## Ferritin light chain (FTL), Oryctolagus cuniculus

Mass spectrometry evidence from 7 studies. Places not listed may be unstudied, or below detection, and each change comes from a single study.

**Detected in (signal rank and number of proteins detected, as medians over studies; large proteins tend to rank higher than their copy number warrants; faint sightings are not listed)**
- liver [rank 120 of 800 (3 studies, 100 to 340)]
- liver (Oryctolagus cuniculus with Rabbit haemorrhagic disease virus) [rank 200 of 1200 (1 study)]
- seminal plasma [rank 230 of 460 (1 study)]
- adipose-derived mesenchymal stem cells [rank 940 of 1800 (1 study)]
- heart left ventricle [rank 2000 of 4300 (1 study)]

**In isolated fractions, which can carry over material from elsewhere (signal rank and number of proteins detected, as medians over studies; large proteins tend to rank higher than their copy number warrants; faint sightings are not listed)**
- brain, extracellular vesicles [rank 370 of 1600 (1 study)]